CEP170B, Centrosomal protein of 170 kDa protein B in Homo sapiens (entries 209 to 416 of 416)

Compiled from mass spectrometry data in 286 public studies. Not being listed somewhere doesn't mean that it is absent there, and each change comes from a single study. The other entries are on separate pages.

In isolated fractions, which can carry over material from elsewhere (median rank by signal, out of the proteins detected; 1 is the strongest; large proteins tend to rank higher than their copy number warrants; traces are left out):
• cerebral cortex, synaptoneurosomes — #600 of 5400 (1 study)
• brain, sarkosyl-insoluble fraction — #450 of 2500 (1 study)
• A549 cells, early endosomes (Homo sapiens with Influenza A virus) — #1100 of 7400 (1 study)
• A549 cells, late endosomes (Homo sapiens with Influenza A virus) — #1200 of 7200 (1 study)
• SW480 cells, culture medium — #1500 of 5100 (1 study)
• fibroblasts, cytosol — #1600 of 6100 (1 study)

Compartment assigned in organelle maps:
• cytosol, including cytoskeleton — HCC827 cells, MCF7 cells, NCI-H322 cells, U251 cells
• nucleus (UniProt gives cytoplasm and cytoskeleton) — U2OS cells, NCI-H1975 cells, CFBE41o- cells

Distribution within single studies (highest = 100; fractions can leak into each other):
• HCC1187 cells 100, HCC70 cells 76, HCC1937 cells 72, HCC1954 cells 68, down to HCC1569 cells 38
• HCC1143 cells 100, BT-20 cells 67, HCC1419 cells 60, HCC38 cells 60, down to CAL-51 cells 36
• MCF7 cells 100, NCI-H2030 cells 71, NCI-H1975 cells 56, SK-MEL-2 cells 55, down to LPS141 cells 30
• HPAC cells 100, SW1990 cells 74, MIA PaCa-2 cells 68, AsPC-1 cells 66, down to PANC-1 cells 1

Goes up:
• human 1BR3-hTERT immortalized fibroblasts | 6 Gy irradiation (48 h) vs untreated, in PBRM1 knockout cells | 1.4-fold (n=2)
• human A549 lung carcinoma cells (lysate) | actinomycin D + nutlin-3a vs untreated | 11-fold (n=3)
• human A549 lung adenocarcinoma cells | bleomycin (60 ug/mL, 72 h) vs DMSO control | 1.6-fold (n=5)
• 10-week cortical organoids differentiated from human induced pluripotent stem cells vs human induced pluripotent stem cells (UCLiOO017-A-1 line) | cortical organoids (IDMA medium) vs undifferentiated iPSCs | 3.2-fold (n=3)
• human neural stem cells differentiated in culture for 14 days vs human neural stem cells in culture | 14 days of differentiation (PBS) vs undifferentiated | 2.4-fold (n=3)
• human GSC456 glioblastoma stem cells | YRDC knockdown vs control knockdown, both in high threonine medium | 1.4-fold (n=4)
• hepatic progenitor cells (day 9 of differentiation) derived from human embryonic stem cells | HNF4A SUMO consensus motif mutant (K365R, D367A) vs wild type, at day 9 | 1.7-fold (n=4)
• immature hepatocytes (day 16 of differentiation) derived from human embryonic stem cells | HNF4A DNA-binding domain deletion vs wild type, at day 16 | quantified only in Day 16 DBD mutant (n=4)
• NP-40-soluble fraction of human IMR90 lung fibroblasts | replicative senescent vs proliferative | 1.6-fold (n=4)
• induced hepatocytes differentiated from human iPSCs in culture vs human induced pluripotent stem cells | induced hepatocytes vs iPSCs, both control | 2.1-fold (n=5)
• human hiPSC-derived Ngn2-induced neurons vs human hiPSCs | Ngn2-induced neurons (18 days) vs hiPSCs | 3.2-fold (n=2)
• human iPSC-derived NGN2-induced glial-free excitatory neurons (igNeurons) differentiated from iPSCs | day 40 neurons vs undifferentiated iPSCs | quantified only in Day 40 (n=3)
• human KOLF2.1J iPSCs differentiated into neurons in culture | day 7 of neuronal differentiation vs undifferentiated iPSCs | 2.9-fold (n=5)
• human KOLF2.1J iPSCs differentiated into neurons in culture | day 21 of neuronal differentiation vs undifferentiated iPSCs | 2.1-fold (n=5)
• human KOLF2.1J iPSCs differentiated into neurons in culture | day 28 of neuronal differentiation vs undifferentiated iPSCs | 2.8-fold (n=5)
• human Ff-I01 iPSCs differentiated into hepatocyte-like cells in 2D culture | day 11 of differentiation vs day 0 iPSCs | 1.6-fold (n=3)
• human Ff-I01 iPSCs differentiated into hepatocyte-like cells in 2D culture | day 13 of differentiation vs day 0 iPSCs | 1.6-fold (n=3)
• human JMSU1 bladder cancer cells | erdafitinib-resistant vs parental | 1.6-fold (n=3)
• immortalized human KM155C25 skeletal muscle satellite cells | differentiation day 2 (48 h) vs proliferating myoblasts (day -1) | 1.4-fold (n=3)
• immortalized human KM155C25 skeletal muscle satellite cells | differentiation day 3 (72 h) vs proliferating myoblasts (day -1) | 1.6-fold (n=3)
• immortalized human KM155C25 skeletal muscle satellite cells | differentiation day 4 (96 h) vs proliferating myoblasts (day -1) | 1.7-fold (n=3)
• human MCF7 breast cancer cells | long-term estrogen-deprived (LTED) vs parental, both serum-starved and unstimulated | 2.2-fold (n=3)
• human MCF7 breast cancer cells | long-term estrogen-deprived (LTED) cells in their own estrogen-free medium vs parental cells in normal medium | 2.4-fold (n=3)
• human MCF7 breast cancer cells | long-term estrogen deprivation vs parental regular medium | 1.6-fold (n=3)
• human MDA-MB-231 breast cancer cells | palbociclib (7 days) vs DMSO, in serum-containing medium | 2.6-fold (n=2)
• human MDA-MB-231 breast cancer cells | palbociclib (7 days) vs DMSO, serum-free medium for the last 24 h | 1.6-fold (n=3)
• human OPM2 multiple myeloma cells | 3 nM carfilzomib (16 h) vs DMSO | 1.6-fold (n=3)
• human SKOV3-IP1 ovarian cancer cells | 500 nM decitabine vs untreated | 2.1-fold (n=3)
• intact dorsal forebrain-enriched telencephalic organoids grown from human H9 embryonic stem cells | day 90 vs day 60 | 1.4-fold (n=3)
• human naive pluripotent stem cells differentiated in 2D culture toward trophectoderm | 2% DMSO vs N2B27 medium without DMSO | 1.8-fold
• human U251 glioblastoma cells under continuous temozolomide treatment | temozolomide for 6 days vs untreated | 2.1-fold (n=5)
• human U251 glioblastoma cells under continuous temozolomide treatment | temozolomide for 10 days vs untreated | 1.6-fold (n=5)

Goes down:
• human 22Rv1 prostate cancer cells | PeS-9 (4 µM, 48 h) vs DMSO vehicle | 2.2-fold (n=3)
• human A549-ACE2 cells | DZNep vs vehicle, SARS-CoV infected | quantified only in SARS-CoV vehicle (n=4)
• brain organoids derived from human induced pluripotent stem cells | prototypic OROV BeAn infection vs mock | 2-fold (n=3)
• brain organoids derived from human induced pluripotent stem cells | novel reassortant OROV infection vs mock | 1.8-fold (n=3)
• human CHLA-25 Ewing sarcoma cells with doxycycline-inducible EWSR1-ERG shRNA | doxycycline-induced EWSR1-ERG knockdown vs untreated | 1.9-fold (n=3)
• colorectal carcinoma tissue vs colorectal adenoma tissue | colorectal cancer vs adenoma | 1.7-fold (n=30)
• cultured human cells | FBL knockdown vs scrambled control, 48 h | 1.3-fold (n=3)
• cultured human cells | FBL knockdown vs scrambled control, 96 h | 1.3-fold (n=3)
• embryoid bodies differentiated from human hi12 iPSCs vs human hi12 induced pluripotent stem cells | embryoid bodies vs iPSCs | 1.4-fold (n=3)
• esophageal biopsies from humans | Barrett's esophagus vs normal esophagus | 9.3-fold (n=5)
• microdissected parenchymal regions of pancreas from pancreatic ductal adenocarcinoma patients | neoplastic parenchyma vs histologically healthy acinar parenchyma | 2.4-fold (n=9)
• laser-microdissected epithelial cells from human fallopian tube lesions and high-grade serous carcinoma | invasive carcinoma vs FOXJ1-negative epithelium | 1.8-fold (n=6)
• human FreeStyle 293-F (HEK293) suspension cells | AAV5 triple transfection (72 h) vs mock transfection | 2.2-fold (n=3)
• human HEK293T cells | MG132 vs DMSO in cysteine-free medium | 1.5-fold (n=4)
• human HFF-1 foreskin fibroblasts | HCMV infection (72 h) vs mock, in ZAP knockout cells | 1.8-fold (n=4)
• human HMC3 microglial cells | narciclasine (24 h) vs DMSO | 1.7-fold (n=3)
• human HMC3 microglial cells | Torin2 (24 h) vs DMSO | 2-fold (n=3)
• H9 human embryonic stem cells differentiating into induced neurons by NGN2 induction | day 1 vs day 0 of neuronal differentiation | 1.7-fold (n=2)
• H9 human embryonic stem cells differentiating into induced neurons by NGN2 induction | day 2 vs day 0 of neuronal differentiation | 2.1-fold (n=2)
• H9 human embryonic stem cells differentiating into induced neurons by NGN2 induction | day 4 vs day 0 of neuronal differentiation | 3.8-fold (n=2)
• H9 human embryonic stem cells differentiating into induced neurons by NGN2 induction | day 6 vs day 0 of neuronal differentiation | 5.4-fold (n=2); this study has 3 more such comparisons
• human KOLF2.1J iPSCs differentiated into neurons in culture | day 3 of neuronal differentiation vs undifferentiated iPSCs | 2.7-fold (n=5)
• human iPSC-derived (KOLF2.1J) neurons differentiated for 21 days | H1N1 (MOI 5, 5 days) vs mock infection | 1.9-fold (n=3)
• human iPSC-derived (KOLF2.1J) neurons differentiated for 21 days | HSV-1 (MOI 0.1, 5 days) vs mock infection | 2.5-fold (n=3)
• human iPSC-derived (KOLF2.1J) neurons differentiated for 21 days | HSV-1 (MOI 1, 5 days) vs mock infection | 2.7-fold (n=3)
• human K029A melanoma cells | chronic BRAF-inhibitor resistant vs parental, both DMSO-treated | 2.7-fold (n=3)
• human LM3 hepatocellular carcinoma cells | MALAT1 knockdown vs negative control | quantified only in control (n=3)
• human LNCaP prostate cancer cells vs human RWPE-1 benign prostate epithelial cells | LNCaP prostate cancer cells vs benign RWPE-1 cells, both in MEM | 1.7-fold (n=3)
• cytosolic fraction of human MB135 myoblasts with inducible PABPN1 Ala16 | doxycycline-induced expanded PABPN1 (Ala16) vs vehicle | 1.9-fold (n=3)
• human MCF-7 breast cancer cells FACS-sorted from 3D spheroids | co-culture with neural progenitor cells vs spheroids alone | 1.4-fold (n=4)
• human MCF7 breast cancer cells | STARD7 shRNA knockdown vs control shRNA | 3.7-fold (n=3)
• human ReNcell neural stem cells differentiated into neurons | day 3 vs day 0 of neuronal induction, 3D culture | 1.9-fold (n=2)
• human ReNcell neural stem cells differentiated into neurons | day 8 vs day 0 of neuronal induction, 3D culture | 2.1-fold (n=2)
• human ReNcell neural stem cells differentiated into neurons | day 18 vs day 0 of neuronal induction, 3D culture | 3.1-fold (n=2)
• in vitro differentiated human SGBS adipocytes | 10 µM TBBPA vs DMSO (8 days) | 1.7-fold (n=4)
• laser-microdissected grey matter of temporal cortex from human post-mortem brain | semantic dementia vs non-demented controls | 1.5-fold (n=22)
• PMA-differentiated human THP-1 macrophages | MVA infection (12 h) vs mock-infected (12 h) | 1.4-fold (n=2)

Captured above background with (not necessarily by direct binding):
• anti-FLAG pull-downs from human HCT116 colon cancer cells | FLAG-MAPK1 pull-down vs empty vector pull-down | 2.5-fold (n=6)
• anti-FLAG pull-downs from human HEK293 cells stably expressing FLAG-HA-EPOP vs anti-FLAG pull-downs from human HEK293 cells stably expressing FLAG-HA-GFP | EPOP C-terminal mutant pull-down vs GFP alone | quantified only in EPOP Cterm mutant (n=4)
• anti-FLAG pull-downs from human HEK293T cells | FLAG-SCRIB pull-down vs control pull-down | 110-fold (n=9)
• anti-GFP pull-downs from human HEK293T cells transiently expressing GFP-fusion proteins | GFP-TRIB3 pull-down vs GFP alone | 9-fold (n=3)
• anti-GFP pull-downs from human HEK293T cells transiently expressing GFP-fusion proteins | GFP-TRIB3 N-terminal deletion pull-down vs GFP alone | 5.7-fold (n=3)
• anti-GFP pull-downs from human HEK293T cells transiently expressing GFP-fusion proteins | GFP-TRIB3 C-terminal deletion pull-down vs GFP alone | 12-fold (n=3)
• streptavidin pull-downs from human HEK293T (Flp-In T-REx 293) cells with tetracycline-induced expression of the biotin ligase BirA*, grown with biotin | PSMC2-BirA* pull-down vs BirA* alone | 4.1-fold (n=4)
• GFP-Trap pull-downs from human hTERT-RPE1 cells stably expressing GFP-WDFY2 vs GFP-Trap pull-downs from human hTERT-RPE1 cells stably expressing GFP | GFP-WDFY2 pull-down vs GFP alone | quantified only in GFP-WDFY2 (n=3)
• anti-AAK1 immunoprecipitates from human hTERT RPE1 cells | anti-AAK1 IP from wild-type vs AAK1 knockout cells | 4.7-fold (n=4)
• streptavidin pull-downs of biotinylated proteins from human MRC-5/hTERT lung fibroblasts expressing TurboID fusions | TYK2-TurboID vs TurboID-GFP-NES, both with IFN-α2 for 20 min | 7.9-fold (n=3)
• streptavidin pull-downs of biotinylated proteins from human MRC-5/hTERT lung fibroblasts expressing TurboID fusions | TYK2-TurboID vs TurboID-GFP-NES, both with IFN-α2 for 120 min | 4-fold (n=3)

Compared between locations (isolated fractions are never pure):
• laser-microdissected epithelial cells from human fallopian tube lesions and high-grade serous carcinoma | FOXJ1-positive vs FOXJ1-negative epithelium | 1.8-fold higher (n=25)
• Homo sapiens | foreskin fibroblasts vs H9 embryonic stem cells | 1.5-fold higher (n=3)
• Homo sapiens | RKO cells vs iPSCs | 1.5-fold lower (n=3)

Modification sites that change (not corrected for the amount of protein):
• S1040 phosphorylation (Q9Y4F5): human BT-474 cells | 10% serum (10 min) vs untreated | 2-fold lower (n=4)
• S1040 phosphorylation (Q9Y4F5): human OVCAR5 ovarian cancer cells | cisplatin for 24 h vs untreated, V5 control cells | quantified only in V5 untreated (n=4)
• S1040 phosphorylation (Q9Y4F5): human OVCAR5 ovarian cancer cells | cisplatin for 24 h vs untreated, V5-CT45 cells | quantified only in CT45 untreated (n=4)
• S1040 phosphorylation (Q9Y4F5): human SW-480 colorectal adenocarcinoma cells | LB-100 (4 µM, 12 h) vs untreated | 2.9-fold higher (n=4)
• S1057 phosphorylation (Q9Y4F5): human BT-474 cells | 10% serum (10 min) vs untreated | 17-fold lower (n=4)
• S1088 phosphorylation (Q9Y4F5): human cardiac myocytes (HCM) in culture | 10% serum (10 min) vs untreated | 7.3-fold higher (n=4)
• S1114 phosphorylation (Q9Y4F5): human DLD-1 cells | 10% serum (10 min) vs untreated | 2-fold lower (n=4)
• S1114 phosphorylation (Q9Y4F5): human MCF7 breast cancer cells | long-term estrogen-deprived (LTED) vs parental, both serum-starved and unstimulated | 4.9-fold higher (n=3)
• S1114 phosphorylation (Q9Y4F5): differentiated human SGBS adipocytes at day 12 | 2 µM rosiglitazone vs solvent control | 2.4-fold higher (n=4)
• S1135 phosphorylation (Q9Y4F5): human RPE1 epithelial cells | DYRK1B-SFB overexpression (doxycycline, 36 h) vs DYRK1B control line | 1.6-fold higher (n=2)
• S1135 phosphorylation (Q9Y4F5): differentiated human SGBS adipocytes at day 12 | 2 µM rosiglitazone vs solvent control | 1.7-fold higher (n=4)
• S1135 phosphorylation (Q9Y4F5): differentiated human SGBS adipocytes at day 12 vs human SGBS preadipocytes | differentiated adipocytes (solvent) vs preadipocytes | 12-fold lower (n=4)
• S1136 phosphorylation (J3KQR7): human pluripotent stem cells differentiating into cerebral organoids | 4 days vs 0 min of differentiation | 1.8-fold lower (n=4)
• S1136 phosphorylation (J3KQR7): human pluripotent stem cells differentiating into cerebral organoids | 8 days vs 0 min of differentiation | 1.5-fold lower (n=4)
• S1179 phosphorylation (Q9Y4F5): human HaCaT cells | 10% serum (10 min) vs untreated | 1.5-fold higher (n=4)
• S1179 phosphorylation (Q9Y4F5): human hepatocellular carcinoma cells, phosphopeptide-enriched | glucagon vs vehicle | 4.1-fold higher (n=4)
• S1179 phosphorylation (Q9Y4F5): human HMEC-1 microvascular endothelial cells | cardiac progenitor cell EVs (30 min) vs PBS | 1.6-fold higher (n=3)
• S1179 phosphorylation (Q9Y4F5): human ML-1 cells | 10% serum (10 min) vs untreated | 1.5-fold higher (n=4)
• S1179 phosphorylation (Q9Y4F5): differentiated human SGBS adipocytes at day 12 | 2 µM rosiglitazone vs solvent control | 2.5-fold higher (n=4)
• S1179 phosphorylation (Q9Y4F5): differentiated human SGBS adipocytes at day 12 vs human SGBS preadipocytes | differentiated adipocytes (solvent) vs preadipocytes | 2.4-fold lower (n=4)
• S1179 phosphorylation (Q9Y4F5): human SW-480 colorectal adenocarcinoma cells | LB-100 (4 µM, 12 h) vs untreated | 2.8-fold higher (n=4)
• S1179 phosphorylation (Q9Y4F5): human T24 bladder cancer cells | hypoxia and glucose deprivation vs normoxia and glucose-replete | 1.9-fold higher (n=3)
• S1180 phosphorylation (J3KQR7): human RPE-1 retinal pigment epithelial cells | DYRK1A(WT)-SFB overexpression vs parental | 1.5-fold lower (n=4)
• S1180 phosphorylation (J3KQR7): human RPE-1 retinal pigment epithelial cells | kinase-dead DYRK1A(K188R)-SFB vs wild-type DYRK1A-SFB overexpression | 1.6-fold higher (n=4)
• S1184 phosphorylation (Q9Y4F5): human DLD-1 cells | 10% serum (10 min) vs untreated | 15-fold lower (n=4)
• S1199 phosphorylation (Q9Y4F5): human cardiac myocytes (HCM) in culture | 10% serum (10 min) vs untreated | 3.1-fold lower (n=4)
• S1545 phosphorylation (Q9Y4F5): human DLD-1 cells | 10% serum (10 min) vs untreated | 1.8-fold lower (n=4)
• S1545 phosphorylation (Q9Y4F5): human ML-1 cells | 10% serum (10 min) vs untreated | 2.3-fold lower (n=4)
• S1546 phosphorylation (J3KQR7): human RPE-1 retinal pigment epithelial cells | DYRK1A(WT)-SFB overexpression vs parental | 2.2-fold higher (n=4)
• S1546 phosphorylation (J3KQR7): human RPE-1 retinal pigment epithelial cells | kinase-dead DYRK1A(K188R)-SFB vs wild-type DYRK1A-SFB overexpression | 2.5-fold lower (n=4)
• S1574 phosphorylation (Q9Y4F5): human cardiac myocytes (HCM) in culture | 10% serum (10 min) vs untreated | 13-fold lower (n=4)
• S1574 phosphorylation (Q9Y4F5): human HaCaT cells | 10% serum (10 min) vs untreated | 2.3-fold lower (n=4)
• S1574 phosphorylation (Q9Y4F5): human retinal pigment epithelial cells | okadaic acid vs untreated | 1.6-fold higher (n=3)
• S360 phosphorylation (Q9Y4F5): human 59M ovarian cancer cells | CT45 siRNA vs control siRNA, untreated | 1.6-fold lower (n=4)
• S360 phosphorylation (Q9Y4F5): human RPE1 epithelial cells | DYRK1B-SFB overexpression (doxycycline, 36 h) vs DYRK1B control line | 1.4-fold higher (n=2)
• S361 phosphorylation (J3KQR7): human pluripotent stem cells differentiating into cerebral organoids | 4 days vs 0 min of differentiation | 1.7-fold lower (n=4)
• S361 phosphorylation (J3KQR7): human pluripotent stem cells differentiating into cerebral organoids | 8 days vs 0 min of differentiation | 1.7-fold lower (n=4)
• S380 phosphorylation (Q9Y4F5): human HaCaT cells | 10% serum (10 min) vs untreated | 100-fold higher (n=4)
• S421 phosphorylation (Q9Y4F5): human cardiac myocytes (HCM) in culture | 10% serum (10 min) vs untreated | 1.8-fold higher (n=4)
• S421 phosphorylation (Q9Y4F5): human HaCaT cells | 10% serum (10 min) vs untreated | 2.4-fold higher (n=4)
• S421 phosphorylation (Q9Y4F5): human ML-1 cells | 10% serum (10 min) vs untreated | 2.5-fold higher (n=4)
• S421 phosphorylation (Q9Y4F5): differentiated human SGBS adipocytes at day 12 | 2 µM rosiglitazone vs solvent control | 1.7-fold higher (n=4)
• S425 phosphorylation (Q9Y4F5): human HaCaT cells | 10% serum (10 min) vs untreated | 3.9-fold lower (n=4)
• S478 phosphorylation (Q9Y4F5): human retinal pigment epithelial cells | okadaic acid vs untreated | 1.5-fold higher (n=3)
• S493 phosphorylation (J3KQR7): human RPE-1 retinal pigment epithelial cells | DYRK1A(WT)-SFB overexpression vs parental | 1.7-fold lower (n=4)
• S493 phosphorylation (J3KQR7): human RPE-1 retinal pigment epithelial cells | kinase-dead DYRK1A(K188R)-SFB vs wild-type DYRK1A-SFB overexpression | 1.7-fold higher (n=4)
• S511 phosphorylation (Q9Y4F5): human NCI-H358 lung cancer cells | MRTX1257 (72 h) vs DMSO | 1.8-fold higher (n=4)
• S512 phosphorylation (Q9Y4F5): human NCI-H358 lung cancer cells | MRTX1257 (24 h) vs DMSO | 1.7-fold higher (n=4)
• S512 phosphorylation (Q9Y4F5): human HaCaT cells | 10% serum (10 min) vs untreated | 17-fold lower (n=4)
• S513 phosphorylation (J3KQR7): human pluripotent stem cells differentiating into cerebral organoids | 4 days vs 0 min of differentiation | 2.4-fold lower (n=4)
• S513 phosphorylation (J3KQR7): human pluripotent stem cells differentiating into cerebral organoids | 8 days vs 0 min of differentiation | 1.7-fold lower (n=4)
• S518 phosphorylation (Q9Y4F5): human NCI-H358 lung cancer cells | MRTX1257 (24 h) vs DMSO | 1.7-fold lower (n=4)
• S518 phosphorylation (Q9Y4F5): human pancreatic ductal adenocarcinoma cells | copanlisib (24 h) vs vehicle control (24 h) | 2.1-fold lower (n=3)
• S518 phosphorylation (Q9Y4F5): human pancreatic ductal adenocarcinoma cells | copanlisib plus subasumstat (24 h) vs vehicle control (24 h) | 2.1-fold lower (n=3)
• S518 phosphorylation (Q9Y4F5): human SW837 colorectal cancer cells | MRTX1257 (24 h) vs DMSO | 1.4-fold lower (n=4)
• S519 phosphorylation (J3KQR7): human pluripotent stem cells differentiating into cerebral organoids | 4 days vs 0 min of differentiation | 2.4-fold lower (n=4)
• S519 phosphorylation (J3KQR7): human pluripotent stem cells differentiating into cerebral organoids | 8 days vs 0 min of differentiation | 2.9-fold lower (n=4)
• S536 phosphorylation (Q9Y4F5): human cardiac myocytes (HCM) in culture | 10% serum (10 min) vs untreated | 28-fold higher (n=4)
• S536 phosphorylation (Q9Y4F5): human HaCaT cells | 10% serum (10 min) vs untreated | 240-fold lower (n=4)
• S619 phosphorylation (Q9Y4F5): human HaCaT cells | 10% serum (10 min) vs untreated | 4.4-fold lower (n=4)
• S619 phosphorylation (Q9Y4F5): human retinal pigment epithelial cells | USP7 inhibitor (2 h) vs untreated | 1.3-fold higher (n=3)
• S619 phosphorylation (Q9Y4F5): human retinal pigment epithelial cells | USP7 inhibitor (4 h) vs untreated | 1.6-fold higher (n=2)
• S619 phosphorylation (Q9Y4F5): human retinal pigment epithelial cells | okadaic acid vs untreated | 1.7-fold higher (n=3)
• S620 phosphorylation (J3KQR7): human pluripotent stem cells differentiating into cerebral organoids | 4 days vs 0 min of differentiation | 1.7-fold lower (n=4)
• S620 phosphorylation (J3KQR7): human pluripotent stem cells differentiating into cerebral organoids | 8 days vs 0 min of differentiation | 1.9-fold lower (n=4)
• S655 phosphorylation (Q9Y4F5): human cardiac myocytes (HCM) in culture | 10% serum (10 min) vs untreated | 1.6-fold higher (n=4)
• S655 phosphorylation (Q9Y4F5): human ML-1 cells | 10% serum (10 min) vs untreated | 2.2-fold higher (n=4)
• S656 phosphorylation (J3KQR7): human RPE-1 retinal pigment epithelial cells | kinase-dead DYRK1A(K188R)-SFB vs wild-type DYRK1A-SFB overexpression | 1.6-fold higher (n=4)
• S706 phosphorylation (Q9Y4F5): human BT-474 cells | 10% serum (10 min) vs untreated | 7.7-fold lower (n=4)
• S711 phosphorylation (Q9Y4F5): human HaCaT cells | 10% serum (10 min) vs untreated | 4-fold lower (n=4)
• S711 phosphorylation (Q9Y4F5): human retinal pigment epithelial cells | USP7 inhibitor (4 h) vs untreated | 1.3-fold higher (n=2)
• S711 phosphorylation (Q9Y4F5): human retinal pigment epithelial cells | okadaic acid vs untreated | 1.7-fold higher (n=3)
• S712 phosphorylation (J3KQR7): human RPE-1 retinal pigment epithelial cells | DYRK1A(WT)-SFB overexpression vs parental | 4.3-fold higher (n=4)
• S712 phosphorylation (J3KQR7): human RPE-1 retinal pigment epithelial cells | kinase-dead DYRK1A(K188R)-SFB vs wild-type DYRK1A-SFB overexpression | 4.6-fold lower (n=4)
• S712 phosphorylation (J3KQR7): human pluripotent stem cells differentiating into cerebral organoids | 4 days vs 0 min of differentiation | 2.5-fold lower (n=4)
• S712 phosphorylation (J3KQR7): human pluripotent stem cells differentiating into cerebral organoids | 8 days vs 0 min of differentiation | 2-fold lower (n=4)
• S722 phosphorylation (J3KQR7): human RPE-1 retinal pigment epithelial cells | kinase-dead DYRK1A(K188R)-SFB vs wild-type DYRK1A-SFB overexpression | 1.5-fold higher (n=4)
• S772 phosphorylation (Q9Y4F5): human RPE1 epithelial cells | DYRK1B-SFB overexpression (doxycycline, 36 h) vs DYRK1B control line | 1.5-fold higher (n=2)
• S772 phosphorylation (Q9Y4F5): differentiated human SGBS adipocytes at day 12 | 2 µM rosiglitazone vs solvent control | 1.8-fold higher (n=4)
• S773 phosphorylation (J3KQR7): human pluripotent stem cells differentiating into cerebral organoids | 4 days vs 0 min of differentiation | 1.7-fold lower (n=4)
• S773 phosphorylation (J3KQR7): human pluripotent stem cells differentiating into cerebral organoids | 8 days vs 0 min of differentiation | 1.7-fold lower (n=4)
• S829 phosphorylation (Q9Y4F5): human 5637 bladder cancer cells | hypoxia and glucose deprivation vs normoxia and glucose-replete | 2.3-fold lower (n=3)
• S829 phosphorylation (Q9Y4F5): human 59M ovarian cancer cells | CT45 siRNA vs control siRNA, untreated | 1.7-fold lower (n=4)
• S829 phosphorylation (Q9Y4F5): human RPE1 epithelial cells | DYRK1B-SFB overexpression (doxycycline, 36 h) vs DYRK1B control line | 1.3-fold higher (n=2)
• S829 phosphorylation (Q9Y4F5): differentiated human SGBS adipocytes at day 12 | 2 µM rosiglitazone vs solvent control | 2.4-fold higher (n=4)
• S829 phosphorylation (Q9Y4F5): human T24 bladder cancer cells | hypoxia and glucose deprivation vs normoxia and glucose-replete | 2-fold lower (n=3)
• S830 phosphorylation (J3KQR7): human pluripotent stem cells differentiating into cerebral organoids | 4 days vs 0 min of differentiation | 1.4-fold lower (n=4)
• S830 phosphorylation (J3KQR7): human pluripotent stem cells differentiating into cerebral organoids | 8 days vs 0 min of differentiation | 1.5-fold lower (n=4)
• S854 phosphorylation (J3KQR7): human pluripotent stem cells differentiating into cerebral organoids | 8 days vs 0 min of differentiation | 1.6-fold lower (n=4)
• S868 phosphorylation (Q9Y4F5): human HepG2 cells | 10% serum (10 min) vs untreated | 7.3-fold lower (n=4)
• S887 phosphorylation (Q9Y4F5): human HaCaT cells | 10% serum (10 min) vs untreated | 8.9-fold higher (n=4)
• S972 phosphorylation (Q9Y4F5): human 59M ovarian cancer cells | CT45 siRNA vs control siRNA, untreated | 1.9-fold higher (n=4)
• S972 phosphorylation (Q9Y4F5): human 59M ovarian cancer cells | CT45 siRNA vs control siRNA, carboplatin | 2.3-fold higher (n=4)
• S986 phosphorylation (Q9Y4F5): human BT-474 cells | 10% serum (10 min) vs untreated | 2.3-fold lower (n=4)
• S986 phosphorylation (Q9Y4F5): human DLD-1 cells | 10% serum (10 min) vs untreated | 2-fold lower (n=4)
• S986 phosphorylation (Q9Y4F5): human ML-1 cells | 10% serum (10 min) vs untreated | 7.3-fold lower (n=4)
• S986 phosphorylation (Q9Y4F5): human retinal pigment epithelial cells | okadaic acid vs untreated | 1.4-fold lower (n=3)
• S986 and/or S988 phosphorylation (Q9Y4F5): human 59M ovarian cancer cells | CT45 siRNA vs control siRNA, untreated | 1.8-fold higher (n=4)
• S986 and/or S988 phosphorylation (Q9Y4F5): human foreskin fibroblast HFF-1 cells | monkeypox virus infection (12 h) vs mock | 1.8-fold lower (n=5)
• S987 and/or S989 phosphorylation (J3KQR7): human OE19 oesophageal adenocarcinoma cells | lapatinib (24 h) vs DMSO | 6.3-fold lower (n=3)
• S988 phosphorylation (Q9Y4F5): human BT-474 cells | 10% serum (10 min) vs untreated | 2.3-fold lower (n=4)
• S988 phosphorylation (Q9Y4F5): human DLD-1 cells | 10% serum (10 min) vs untreated | 2-fold lower (n=4)
• S988 phosphorylation (Q9Y4F5): human ML-1 cells | 10% serum (10 min) vs untreated | 8.8-fold lower (n=4)
• S989 phosphorylation (J3KQR7): human RPE-1 retinal pigment epithelial cells | DYRK1A(WT)-SFB overexpression vs parental | 1.5-fold higher (n=4)
• S989 phosphorylation (J3KQR7): human RPE-1 retinal pigment epithelial cells | kinase-dead DYRK1A(K188R)-SFB vs wild-type DYRK1A-SFB overexpression | 1.6-fold lower (n=4)
• T1067 phosphorylation (Q9Y4F5): human HaCaT cells | 10% serum (10 min) vs untreated | 3.5-fold higher (n=4)
• T1137 phosphorylation (Q9Y4F5): human retinal pigment epithelial cells | okadaic acid vs untreated | 1.4-fold lower (n=3)
• T1181 phosphorylation (Q9Y4F5): human retinal pigment epithelial cells | USP7 inhibitor (4 h) vs untreated | 1.3-fold higher (n=2)
• T1285 phosphorylation (Q9Y4F5): human NCI-H358 lung cancer cells | MRTX1257 (24 h) vs DMSO | 1.8-fold lower (n=4)
• T1285 phosphorylation (Q9Y4F5): human MIA PaCa-2 pancreatic cancer cells | MRTX1257 (24 h) vs DMSO | 1.7-fold lower (n=4)
• T1304 phosphorylation (Q9Y4F5): differentiated human SGBS adipocytes at day 12 | 2 µM rosiglitazone vs solvent control | 7.3-fold higher (n=4)
• T542 phosphorylation (Q9Y4F5): differentiated human SGBS adipocytes at day 12 | 2 µM rosiglitazone vs solvent control | 8.2-fold higher (n=4)
• T975 phosphorylation (Q9Y4F5): human MIA PaCa-2 pancreatic cancer cells | MRTX1257 (24 h) vs DMSO | 1.4-fold lower (n=4)